== CDC25C (M-phase inducer phosphatase 3) in Homo sapiens [P30307] ==

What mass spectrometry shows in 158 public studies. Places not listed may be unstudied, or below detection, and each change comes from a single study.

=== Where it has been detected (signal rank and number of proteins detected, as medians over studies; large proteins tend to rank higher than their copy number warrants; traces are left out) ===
  Hs 578T cells: no. 2100 of 5500 (1 study)
  Flp-In 293 cells: no. 3100 of 7700 (1 study)
  BT-549 cells: no. 3200 of 7500 (1 study)
  MDA-MB-231-LM2 cells: no. 2800 of 5600 (1 study)
  OV81.2 cells: no. 3300 of 7200 (1 study)
  UM-UC-3 cells: no. 2900 of 5200 (1 study)
  T-REx-293 cells: no. 3800 of 8900 (1 study)
  T47D cells: no. 3100 of 5600 (1 study)
  OVCAR-8 cells: no. 3400 of 6600 (1 study)
  Mast97 cells: no. 4000 of 8700 (1 study)
  HEK293 Flp-In cells: no. 3900 of 8400 (1 study)
  OCI-Ly1 cells: no. 3800 of 7900 (1 study)
  DLD-1 cells: no. 3900 of 8100 (2 studies, 3000 to 4800)
  1321N1 cells: no. 4600 of 11000 (1 study)
  MM.1S cells: no. 4000 of 8300 (1 study)
  MCF10A cells: no. 3300 of 5600 (1 study)
  DAOY cells: no. 3400 of 5900 (2 studies)
  Flp-In T-REx 293 cells: no. 4100 of 8300 (1 study)
  EGI-1 cells: no. 3500 of 5800 (1 study)
  MIA PaCa-2 cells: no. 3900 of 7000 (1 study)
  SW480 cells: no. 4400 of 8800 (2 studies, 4000 to 4900)
  KCNR cells: no. 4400 of 8700 (1 study)
  LM2 cells: no. 4100 of 7400 (1 study)
  BT-474 cells: no. 3600 of 5600 (1 study)
  GP2d cells: no. 3800 of 6200 (1 study)
  K562 cells: no. 4200 of 7500 (9 studies, middle half 3800 to 4600)
  U2OS cells: no. 4500 of 8700 (3 studies, 4000 to 5800)
  SK-BR-3 cells: no. 3600 of 5600 (1 study)
  NCI-H1975 cells: no. 4400 of 7900 (1 study)
  COR-L24 cells: no. 4600 of 8500 (1 study)
  embryoid bodies: no. 4900 of 9500 (1 study)
  LNCaP cells: no. 4700 of 8800 (1 study)
  NCI-H660 cells: no. 4900 of 9500 (1 study)
  MAST109 cells: no. 4700 of 8700 (1 study)
  HEK293T cells: no. 4400 of 7600 (13 studies, middle half 4200 to 5000)
  HAP1 cells: no. 4300 of 7100 (8 studies, middle half 3400 to 4600)
  VL-17A cells: no. 4000 of 6100 (1 study)
  HMC3 cells: no. 4700 of 8200 (1 study)
  cultured breast cell line: no. 4300 of 6900 (1 study)
  HEK293 cells: no. 4700 of 8200 (12 studies, middle half 3900 to 5300)
  SEM cells: no. 4900 of 8100 (1 study)
  trophectoderm-like cells: no. 5000 of 8600 (1 study)
  colon cancer cells: no. 4200 of 6100 (1 study)
  SUM159PT cells: no. 4300 of 6400 (2 studies, 3600 to 5000)
  A431 cells: no. 4800 of 7900 (1 study)
  NALM-6 cells: no. 5000 of 8100 (1 study)
  NCI-H1568 cells: no. 4700 of 7200 (1 study)
  Huh7 cells: no. 5600 of 10000 (2 studies, 5100 to 6100)
  LS180 cells: no. 5800 of 11000 (1 study)
  SH-SY5Y cells: no. 5200 of 8700 (5 studies, 3900 to 6400)
  induced pluripotent stem cells: no. 4900 of 7900 (9 studies, middle half 4600 to 5400)
  QBI-293 cells: no. 4700 of 7000 (1 study)
  embryonic stem cells: no. 5300 of 8900 (1 study)
  MDA-MB-468 cells: no. 5100 of 8200 (2 studies, 3300 to 6900)
  GAMG cells: no. 4900 of 7400 (1 study)
  HCT116 cells: no. 5300 of 8800 (4 studies, 4200 to 5900)
  PANC-1 cells: no. 5200 of 8400 (1 study)
  MCF-7 cells: no. 5000 of 7700 (4 studies, 1400 to 5200)
  SK-MEL-28 cells: no. 6000 of 11000 (1 study)
  D283 Med cells: no. 5600 of 9600 (1 study)
  A375 cells: no. 5100 of 7900 (2 studies, 4300 to 5900)
  SK-N-BE(2) cells: no. 5000 of 7600 (1 study)
  A549 cells: no. 5400 of 8600 (2 studies, 4900 to 6000)
  U937 cells: no. 5000 of 7300 (1 study)
  MDA-MB-231 cells: no. 5100 of 7700 (5 studies, 1600 to 6200)
  LPS141 cells: no. 5300 of 8200 (1 study)
  lymphoma cell lines: no. 5700 of 9100 (1 study)
  Jurkat cells: no. 5200 of 7500 (3 studies, 4500 to 5700)
  LS1034 cells: no. 5500 of 7900 (1 study)
  PC-3 cells: no. 6200 of 9000 (1 study)

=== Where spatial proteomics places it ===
  cytosol (UniProt gives nucleus): Flp-In 293 cells

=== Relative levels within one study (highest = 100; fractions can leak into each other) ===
  BT-549 cells 100, MCF7 cells 90, HCC1937 cells 72, HCC1569 cells 70, down to SK-BR-3 cells 46
  BT-549 cells 100, HCC1937 cells 79, MDA-MB-453 cells 65, HCC1599 cells 59, down to SUM185PE cells 44
  KARPAS-45 cells 100, A3 cells 66, HPB-ALL cells 64, MOLT-17 cells 64, down to COG-LL-394h cells 29
  fractions of neural stem cells: cytosol 100, whole 81, nucleus 35

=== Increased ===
  primary B cells isolated from human peripheral blood and cultured | EBV infection (4 days) vs uninfected | 9-fold (n=3)
  primary B cells isolated from human peripheral blood and cultured | EBV infection (7 days) vs uninfected | 8.9-fold (n=3)
  primary B cells isolated from human peripheral blood and cultured | EBV infection (14 days) vs uninfected | 7.6-fold (n=3)
  primary B cells isolated from human peripheral blood and cultured | EBV infection (28 days) vs uninfected | 8.1-fold (n=3)
  human HCT116 colorectal cancer cells | BRG1 knockout after 8 months vs early time point | 1.4-fold (n=2)
  human hTERT-RPE-1 cells synchronised with palbociclib | 10 h (G2) vs 0 h after release from palbociclib arrest | 1.4-fold (n=2)
  human hTERT-RPE-1 cells synchronised with palbociclib | 15 h (M/early G1) vs 0 h after release from palbociclib arrest | 2.1-fold (n=2)
  H9 human embryonic stem cells differentiating into induced neurons by NGN2 induction | day 1 vs day 0 of neuronal differentiation | 1.4-fold (n=2)
  H9 human embryonic stem cells differentiating into induced neurons by NGN2 induction | day 2 vs day 0 of neuronal differentiation | 1.4-fold (n=2)
  human induced pluripotent stem cells differentiated into keratinocytes in culture | passage 0 vs day 17 of differentiation | 1.8-fold (n=5)
  human K029A melanoma cells | chronic BRAF-inhibitor resistant vs parental, both DMSO-treated | 1.5-fold (n=3)
  human K029A melanoma cells | pitavastatin plus GGPP vs pitavastatin alone, in BRAF-inhibitor resistant cells | 1.5-fold (n=3)
  early-stage non-small cell lung cancer tumours | large cell carcinoma vs adenocarcinoma | 1.6-fold (n=22)
  early-stage non-small cell lung cancer tumours | large cell neuroendocrine carcinoma vs adenocarcinoma | 2.3-fold (n=10)
  human pancreatic ductal adenocarcinoma cells | sotorasib plus JWJ-01-306 vs sotorasib alone (5 days) | 1.8-fold (n=3)
  human THP-1 cells | Semliki Forest virus infection vs mock | 1.7-fold (n=4)

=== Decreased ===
  human A375 melanoma cells | vemurafenib (24 h) vs untreated | 1.8-fold (n=3)
  human A375 melanoma cells | riboflavin-deficient vs 1 µM riboflavin medium, 96 h | 1.6-fold (n=5)
  human A375 melanoma cells | riboflavin-deficient vs 1 µM riboflavin medium, 144 h | quantified only in riboflavin 144 h (n=5)
  human A375 melanoma cells | CR-1-31-B (10 nM, 36 h) vs DMSO | quantified only in A375 DMSO (n=4)
  human A549 lung epithelial cells | A. baumannii outer membrane vesicles (100 μg/ml, 3 h) vs PBS | 1.6-fold (n=5)
  human BT474 breast cancer cells | 20 µM E2 vs untreated | 4.1-fold (n=4)
  human Calu-3 lung adenocarcinoma cells | ancestral SARS-CoV-2 (7 days) vs UV-inactivated ancestral virus | 1.4-fold (n=3)
  human Calu-3 lung adenocarcinoma cells | ancestral SARS-CoV-2 (7 days) vs not infected | 1.5-fold (n=3)
  human Calu-3 lung adenocarcinoma cells | alpha variant SARS-CoV-2 (7 days) vs not infected | 1.5-fold (n=3)
  10-week cortical organoids differentiated from human induced pluripotent stem cells vs human induced pluripotent stem cells (UCLiOO017-A-1 line) | cortical organoids (IDMA medium) vs undifferentiated iPSCs | quantified only in iPSC (n=3)
  cultured human cells | covalent PIN1 inhibitor CL41 vs DMSO | 1.6-fold (n=2)
  embryoid bodies differentiated from human hi12 iPSCs vs human hi12 induced pluripotent stem cells | embryoid bodies vs iPSCs | 1.3-fold (n=3)
  embryoid bodies differentiated from human H9 embryonic stem cells vs human H9 embryonic stem cells | embryoid body differentiation vs undifferentiated stem cells | 1.3-fold (n=3)
  embryoid bodies differentiated from human HS980 embryonic stem cells vs human HS980 embryonic stem cells | embryoid body differentiation vs undifferentiated stem cells | 1.7-fold (n=3)
  human fibroblast cells | Sendai virus (6 h) vs uninfected | 1.4-fold (n=2)
  human fibroblast cells | Sendai virus (8 h) vs uninfected | 1.4-fold (n=2)
  patient-derived GNS166 glioma stem cells cultured as adherent neural stem cell cultures | 5 µM FRB56 vs untreated | 3.6-fold (n=4)
  human HCC827 lung adenocarcinoma cells | gefitinib-resistant HCC827/GR vs parental HCC827 | 1.8-fold (n=3)
  human HCT-116 colon cancer cells | CB039 (24 h) vs DMSO | 2-fold (n=4)
  human HCT-116 colon cancer cells | CB093 (24 h) vs DMSO | 1.5-fold (n=4)
  human HCT116 cells | indisulam (24 h) vs DMSO | 3.1-fold (n=6)
  human HEK293 cells | BI03058451 (1 µM, 24 h) vs DMSO | 1.4-fold (n=3)
  human HEK293 cells | cycloheximide (100 µg/ml, 24 h) vs DMSO | 1.3-fold (n=3)
  human HEK293 cells | CC-885 (1 µM, 24 h) vs DMSO | 1.4-fold (n=3)
  human HEK293 wild-type cells | hypoxia (1% O2, 1 week) vs normoxia (21% O2) | quantified only in Normoxia (n=3)
  human HEK293T cells | chronic heat stress 39 °C for 1 day vs 37 °C, Hsp90α knockout | 1.6-fold (n=3)
  human HEK293T cells | chronic heat stress 39 °C for 4 days vs 37 °C, Hsp90α knockout | 1.6-fold (n=3)
  human HEK293T cells | chronic heat stress 39 °C for 1 day vs 37 °C, Hsp90β knockout | 1.5-fold (n=3)
  human HEK293T cells | cysteine-free vs cysteine-containing medium, non-targeting siRNA | 1.6-fold (n=3)
  human HEK293T cells | cysteine-free vs cysteine-containing medium, LRRC58 siRNA | 1.7-fold (n=3)
  human HepG2 hepatoma cells | acetaminophen vs DMSO vehicle | 2.1-fold (n=3)
  human HepG2 hepatoma cells | diclofenac vs DMSO vehicle | 2-fold (n=3)
  human HFFF-TERT fibroblasts | vaccinia virus 8 h vs 18 h mock | 1.3-fold (n=3)
  human HFFF-TERT fibroblasts | vaccinia virus 18 h vs 18 h mock | 1.4-fold (n=3)
  human HMC3 microglial cells | Torin2 (24 h) vs DMSO | 2.4-fold (n=3)
  human HT29 colorectal cancer cells | PHD2 and GSTP1 double knockout vs control | 2.3-fold (n=3)
  human Huh7 hepatoma cells | MERS-CoV infection (24 h) vs mock | 1.4-fold (n=3)
  NP-40-insoluble fraction of human IMR90 lung fibroblasts | replicative senescent vs proliferative | 2.6-fold (n=4)
  NP-40-insoluble fraction of human IMR90 lung fibroblasts | replicative senescent vs proliferative, both ATP-supplemented | 2.4-fold (n=4)
  proliferative early-passage human IMR90 lung fibroblasts | Inflachromene (5 days) vs untreated | quantified only in untreated (n=3)
  proliferative early-passage human IMR90 lung fibroblasts | hydrogen peroxide (2 h, lysed 24 h later) vs untreated | 4.3-fold (n=3)
  human IMR90 lung fibroblasts | replicative senescence vs proliferative cells | 1.9-fold (n=4)
  human hiPSC-derived Ngn2-induced neurons vs human hiPSCs | Ngn2-induced neurons (18 days) vs hiPSCs | 4.1-fold (n=2)
  H9 human embryonic stem cells differentiating into induced neurons by NGN2 induction | day 8 vs day 0 of neuronal differentiation | 1.5-fold (n=2)
  H9 human embryonic stem cells differentiating into induced neurons by NGN2 induction | day 10 vs day 0 of neuronal differentiation | 1.7-fold (n=2)
  H9 human embryonic stem cells differentiating into induced neurons by NGN2 induction | day 12 vs day 0 of neuronal differentiation | 1.9-fold (n=2)
  human iPSC-derived cells carrying doxycycline-inducible NGN2, cultured feeder-free | day 7 of neuronal induction vs undifferentiated iPSCs | quantified only in iPSC (n=3)
  human iPSC-derived cells carrying doxycycline-inducible NGN2, cultured feeder-free | day 14 of neuronal induction vs undifferentiated iPSCs | quantified only in iPSC (n=3)
  human iPSC-derived endothelial cells vs human induced pluripotent stem cells | iPSC-derived endothelial cells (day 21) vs undifferentiated iPSCs | quantified only in iPSC (n=3)
  human induced pluripotent stem cells differentiated into keratinocytes in culture | day 17 of differentiation vs day 0 | 8.1-fold (n=5)
  human KOLF2.1J iPSCs differentiated into neurons in culture | day 14 of neuronal differentiation vs undifferentiated iPSCs | quantified only in day 0 (n=5)
  human KOLF2.1J iPSCs differentiated into neurons in culture | day 21 of neuronal differentiation vs undifferentiated iPSCs | quantified only in day 0 (n=5)
  human NGN3-inducible iPSC-derived neurons (NGN3m line) differentiated in culture | day 5 vs day 0 of doxycycline-induced NGN3 differentiation | quantified only in Day 0 (n=3)
  human NGN3-inducible iPSC-derived neurons (NGN3m line) differentiated in culture | day 5 vs day 3 of doxycycline-induced NGN3 differentiation | quantified only in Day 3 (n=3)
  human Ff-I01 iPSCs differentiated into hepatocyte-like cells in 2D culture | day 4 of differentiation vs day 0 iPSCs | 4.6-fold (n=2)
  human Ff-I01 iPSCs differentiated into hepatocyte-like cells in 2D culture | day 7 of differentiation vs day 0 iPSCs | 3.6-fold (n=3)
  human Ff-I01 iPSCs differentiated into hepatocyte-like cells in 2D culture | day 9 of differentiation vs day 0 iPSCs | 2.4-fold (n=3)
  human Ff-I01 iPSCs differentiated into hepatocyte-like cells in 2D culture | day 11 of differentiation vs day 0 iPSCs | 3.2-fold (n=3); this study has 3 more such comparisons
  human K029A melanoma cells | pitavastatin (24 h) vs DMSO, in BRAF-inhibitor resistant cells | 1.8-fold (n=3)
  chronically BRAF-inhibitor adapted human K029A melanoma cells | pitavastatin (24 h) vs DMSO, in LacZ-expressing cells | 1.3-fold (n=3)
  human K562 cells | 10-fold excess cysteine vs complete medium (24 h) | 1.6-fold (n=4)
  human LNCaP cells | compound T (48 h) vs DMSO | 2.8-fold (n=3)
  human MCF-7 breast cancer cells FACS-sorted from 3D spheroids | co-culture with neural progenitor cells vs spheroids alone | 1.6-fold (n=4)
  human MCF7 breast cancer cells | tamoxifen-resistant (TAMR) vs parental, both serum-starved and unstimulated | 1.8-fold (n=3)
  human MDA-MB-231 breast cancer cells | palbociclib (7 days) vs DMSO, in serum-containing medium | 1.4-fold (n=2)
  human MDA-MB-231 breast cancer cells | palbociclib (7 days) vs DMSO, serum-free medium for the last 24 h | 1.6-fold (n=3)
  human MIA PaCa-2 pancreatic cancer cells | JPH203 vs untreated | 1.7-fold (n=3)
  human MM.1S multiple myeloma cells | palbociclib (24 h) vs DMSO | 1.6-fold (n=2)
  human MM.1S multiple myeloma cells | YKL-06-102 (24 h) vs DMSO | 1.3-fold (n=2)
  human MM.1S multiple myeloma cells | E14 (1 µM, 18 h) vs DMSO | 3.7-fold (n=4)
  human NCI-H1944 lung adenocarcinoma cells | IFN-γ (24 h) vs no IFN-γ, both with PTP4A1 siRNA | 1.3-fold (n=3)
  human NCI-H1944 lung adenocarcinoma cells | IFN-γ (48 h) vs no IFN-γ, both with PTP4A1 siRNA | 1.3-fold (n=3)
  human NCI-H660 cells | compound T (48 h) vs DMSO | 1.9-fold (n=3)
  human OMM2.5 uveal melanoma cells expressing Cas9 with a doxycycline-inducible CDS2 sgRNA | doxycycline-induced CDS2 knockout vs DMSO vehicle | 3.8-fold (n=3)
  human PANC-1 pancreatic carcinoma cells | vvDD-IL2 vaccinia virus infection vs mock | 1.4-fold (n=4)
  human PANC-1 pancreatic cancer cells | PRLX-93936 (500 nM, 10 h) vs DMSO | 1.6-fold (n=3)
  human PANC-1 pancreatic cancer cells | RMC-7977 (24 h) vs DMSO | 1.5-fold (n=3)
  human PANC-1 pancreatic cancer cells | RMC-7977 (168 h) vs DMSO | 2.5-fold (n=3)
  human pancreatic ductal adenocarcinoma cells | sotorasib (5 days) vs DMSO | 2.1-fold (n=3)
  pancreatic cells differentiated in vitro from human embryonic stem cell line HUES8 | day 59 duct-like organoids vs day 13 pancreatic progenitors | 3.5-fold (n=3)
  human PaTu-8988T pancreatic cancer cells | 5 uM brequinar (24 h) vs DMSO | 1.7-fold (n=3)
  human PC3 cells | compound T (48 h) vs DMSO | 2.1-fold (n=3)
  human SK-MEL-2 melanoma cells | CDS2 knockout vs control sgRNA | 1.7-fold (n=4)
  human SW1222 colorectal cancer cells | hypoxia vs normoxia, both at pH 6.4 | 2.6-fold (n=3)
  human SW1222 colorectal cancer cells | acidic pH 6.4 vs pH 7.4, both in hypoxia | 2.7-fold (n=3)
  human U2OS osteosarcoma cells | Nutlin-3a (24 h) vs DMSO, in parental cells | 2.4-fold (n=10)
  human U2OS osteosarcoma cells | Nutlin-3a (24 h) vs DMSO, in RFX7 knock-out cells | 1.9-fold (n=10)
  human VCaP prostate cancer cells after 2 days in hormone-deprived medium | 1 nM R1881 for 28 h vs DMSO | 1.8-fold (n=3)
  human VL-17A cells (HepG2 derivative overexpressing alcohol dehydrogenase and CYP2E1) | 100 mM ethanol for 48 h vs untreated | 3.3-fold (n=5)

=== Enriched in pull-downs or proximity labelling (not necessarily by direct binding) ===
  streptavidin pull-downs of biotinylated proteins from human cells with doxycycline-inducible TurboID fusions | RAF1-TurboID vs GFP-TurboID, both in full medium | 2.2-fold (n=3)
  streptavidin pull-downs of biotinylated proteins from human cells with doxycycline-inducible TurboID fusions | RAF1 catalytic domain-TurboID vs GFP-TurboID, both in full medium | 2.8-fold (n=3)
  anti-HA pull-downs from human cultured cells arrested in mitosis with nocodazole and treated with BI-2536 | PLK1-3HA pull-down vs control pull-down | 85-fold (n=6)
  Strep affinity pull-downs from human HEK293T cells | TwinStrep-AMPK alpha1 pull-down vs vector control pull-down | 6.4-fold (n=3)
  BioID streptavidin pull-downs from human HEK293T cells | TRMT112-BirA* pull-down vs BirA* alone | 4.3-fold (n=5)

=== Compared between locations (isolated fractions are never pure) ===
  human neural stem cells | nucleus vs whole cell input | 2-fold lower (n=4)
  human neural stem cells | nucleus vs cytosol | 2.7-fold lower (n=4)

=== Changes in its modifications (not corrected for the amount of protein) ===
  K251 acetylation (P30307): human HAP1 cells | MS-275 (3 µM, 24 h) vs untreated | 1.5-fold lower (n=3)
  S15 phosphorylation (P30307): human OVCAR5 ovarian cancer cells | cisplatin for 24 h vs untreated, V5 control cells | quantified only in V5 cisplatin 24h (n=4)
  S168 phosphorylation (P30307): human BL-2 Burkitt lymphoma cells | 30 min anti-IgM stimulation vs unstimulated, both with DMSO solvent | 1.6-fold higher (n=2)
  S168 phosphorylation (P30307): human BT-474 cells | 10% serum (10 min) vs untreated | 3.1-fold higher (n=4)
  S168 phosphorylation (P30307): human cardiac myocytes (HCM) in culture | 10% serum (10 min) vs untreated | 3.5-fold higher (n=4)
  S168 phosphorylation (P30307): human DLD-1 cells | 10% serum (10 min) vs untreated | 3.3-fold higher (n=4)
  S168 phosphorylation (P30307): human HepG2 cells | 10% serum (10 min) vs untreated | 2.3-fold higher (n=4)
  S168 phosphorylation (P30307): human retinal pigment epithelial cells | USP7 inhibitor (2 h) vs untreated | 1.5-fold higher (n=3)
  S168 phosphorylation (P30307): human retinal pigment epithelial cells | USP7 inhibitor (4 h) vs untreated | 1.9-fold higher (n=2)
  S168 phosphorylation (P30307): human retinal pigment epithelial cells | okadaic acid vs untreated | 2.3-fold higher (n=3)
  S168 phosphorylation (P30307): human RPE-1 retinal pigment epithelial cells | DYRK1A(WT)-SFB overexpression vs parental | 2.5-fold lower (n=4)
  S168 phosphorylation (P30307): human RPE-1 retinal pigment epithelial cells | kinase-dead DYRK1A(K188R)-SFB vs wild-type DYRK1A-SFB overexpression | 3.1-fold higher (n=4)
  S168 phosphorylation (P30307): human pluripotent stem cells differentiating into cerebral organoids | 4 days vs 0 min of differentiation | 1.7-fold lower (n=4)
  S168 phosphorylation (P30307): human pluripotent stem cells differentiating into cerebral organoids | 8 days vs 0 min of differentiation | 1.5-fold lower (n=4)
  S168 phosphorylation (P30307): human SW-480 colorectal adenocarcinoma cells | LB-100 (4 µM, 12 h) vs untreated | 2.5-fold higher (n=4)
  S168 phosphorylation (P30307): human SW837 colorectal cancer cells | MRTX1257 (72 h) vs DMSO | 1.7-fold lower (n=4)
  S17 phosphorylation (P30307): human OVCAR5 ovarian cancer cells | cisplatin for 24 h vs untreated, V5-CT45 cells | quantified only in CT45 cisplatin 24h (n=4)
  S214 phosphorylation (P30307): human HaCaT cells | 10% serum (10 min) vs untreated | 9.3-fold higher (n=4)
  S216 phosphorylation (P30307): human PANC-1 pancreatic carcinoma cells | vvDD-IL2 vaccinia virus infection vs mock | 1.4-fold lower (n=4)
  S216 phosphorylation (P30307): human retinal pigment epithelial cells | okadaic acid vs untreated | 1.3-fold lower (n=3)
  S216 phosphorylation (P30307): human RPE1 epithelial cells | DYRK1B-SFB overexpression (doxycycline, 36 h) vs DYRK1B control line | 1.8-fold lower (n=2)
  S216 phosphorylation (P30307): human RPE-1 retinal pigment epithelial cells | DYRK1A(WT)-SFB overexpression vs parental | 3.7-fold lower (n=4)
  S216 phosphorylation (P30307): human RPE-1 retinal pigment epithelial cells | kinase-dead DYRK1A(K188R)-SFB vs wild-type DYRK1A-SFB overexpression | 3.7-fold higher (n=4)
  S263 phosphorylation (P30307): human ML-1 cells | 10% serum (10 min) vs untreated | 2.5-fold lower (n=4)
  S263 phosphorylation (P30307): human SW837 colorectal cancer cells | MRTX1257 (72 h) vs DMSO | 1.8-fold lower (n=4)
  S38 and/or T48 phosphorylation (P30307): human OVCAR5 ovarian cancer cells | cisplatin for 24 h vs untreated, V5-CT45 cells | quantified only in CT45 cisplatin 24h (n=4)
  T48 phosphorylation (P30307): human BL-2 Burkitt lymphoma cells | 30 min anti-IgM stimulation vs unstimulated, both with DMSO solvent | 1.5-fold lower (n=2)
  T48 phosphorylation (P30307): human BT-474 cells | 10% serum (10 min) vs untreated | 2.6-fold higher (n=4)
  T48 phosphorylation (P30307): human cardiac myocytes (HCM) in culture | 10% serum (10 min) vs untreated | 2.3-fold higher (n=4)
  T48 phosphorylation (P30307): human D425 medulloblastoma cells | bFGF (50 ng/ml, 5 min) vs PBS, both with DMSO pretreatment | 2.3-fold higher (n=3)
  T48 phosphorylation (P30307): human D425 medulloblastoma cells | bFGF (50 ng/ml, 5 min) vs PBS, both with Prostetin pretreatment | 2.4-fold higher (n=3)
  T48 phosphorylation (P30307): human DLD-1 cells | 10% serum (10 min) vs untreated | 1.6-fold higher (n=4)
  T48 phosphorylation (P30307): human HaCaT cells | 10% serum (10 min) vs untreated | 6.4-fold higher (n=4)
  T48 phosphorylation (P30307): human HepG2 cells | 10% serum (10 min) vs untreated | 4-fold higher (n=4)
  T48 phosphorylation (P30307): human ML-1 cells | 10% serum (10 min) vs untreated | 5.5-fold higher (n=4)
  T48 phosphorylation (P30307): human SW-480 colorectal adenocarcinoma cells | LB-100 (4 µM, 12 h) vs untreated | 2.2-fold higher (n=4)
  T48 phosphorylation (P30307): human SW837 colorectal cancer cells | MRTX1257 (72 h) vs DMSO | 1.8-fold lower (n=4)